# Proteins biotinylated by intermembrane-space TurboID in Arabidopsis leaves under normal light

Arabidopsis plants expressing TurboID, an engineered biotin ligase, fused to the chloroplast transit peptide of the inner-membrane translocon protein Tic22 were used to label proteins in the space between the two chloroplast envelope membranes. Biotinylated proteins were captured from leaves on streptavidin and compared with pull-downs from wild-type Col-0 plants without TurboID, both grown under normal light. Proteins that are endogenously biotinylated or stick to the beads appear on both sides, so enrichment over the control is what marks candidates near the fusion.

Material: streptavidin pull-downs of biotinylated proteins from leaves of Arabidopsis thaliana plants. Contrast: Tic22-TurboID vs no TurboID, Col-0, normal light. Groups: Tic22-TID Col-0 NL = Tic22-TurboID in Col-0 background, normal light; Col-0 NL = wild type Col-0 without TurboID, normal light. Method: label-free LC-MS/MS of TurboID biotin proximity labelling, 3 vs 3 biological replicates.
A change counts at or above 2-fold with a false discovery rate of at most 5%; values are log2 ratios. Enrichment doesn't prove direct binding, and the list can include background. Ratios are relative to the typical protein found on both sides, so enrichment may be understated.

Of 611 proteins tested, 15 were enriched.

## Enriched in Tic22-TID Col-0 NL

| Symbol | Protein id | Name | Log2 fold change | Replicates agreeing |
| --- | --- | --- | --- | --- |
| STIC2 | O82230 | Nucleoid-associated protein At2g24020, chloroplastic | +7.0 | 3/3 |
| EMB1144 | P57720 | Chorismate synthase, chloroplastic | +6.9 | 3/3 |
| CPN20 | O65282 | 20 kDa chaperonin, chloroplastic | +6.0 | 3/3 |
| CPN10-2 | O80504 | 10 kDa chaperonin 2, chloroplastic | +5.2 | 3/3 |
| At4g30620 | Q9M098 | Nucleoid-associated protein At4g30620, chloroplastic | +4.5 | 3/3 |
| At4g13200 | Q8LDV3 | Uncharacterized protein At4g13200, chloroplastic | +4.1 | 3/3 |
| SS4 | Q0WVX5 | Probable starch synthase 4, chloroplastic/amyloplastic | +3.4 | 3/3 |
| LTA2 | Q9SQI8 | Dihydrolipoyllysine-residue acetyltransferase component 4 of pyruvate dehydrogenase complex, chloroplastic | +3.2 | 3/3 |
| EMB3003 | Q9C8P0 | Dihydrolipoyllysine-residue acetyltransferase component 5 of pyruvate dehydrogenase complex, chloroplastic | +3.2 | 3/3 |
| At3g53560 | AT3G53560 | Uncharacterized protein | +3.1 | 3/3 |
| TIC214 | P56785 | Protein TIC 214 | +3.0 | 3/3 |
| TIC56 | Q7Y1W1 | Protein TIC 56, chloroplastic | +2.8 | 3/3 |
| TIC100 | Q8LPR8 | Protein TIC 100 | +2.7 | 3/3 |
| CARB | Q42601 | Carbamoyl phosphate synthase arginine-specific large chain, chloroplastic | +2.4 | 3/3 |
| OEP64 | Q9LVH5 | Outer envelope protein 64, chloroplastic | +1.9 | 3/3 |

Components of the inner-envelope import machinery (TIC56, TIC100, TIC214) and the outer-envelope protein OEP64 are enriched, along with stromal chaperonins CPN10-2 and CPN20 and nucleoid-associated proteins. Because nuclear-encoded plastid proteins pass through the intermembrane space during import, stromal proteins can be labelled in transit, so enrichment does not by itself mean residence in that space.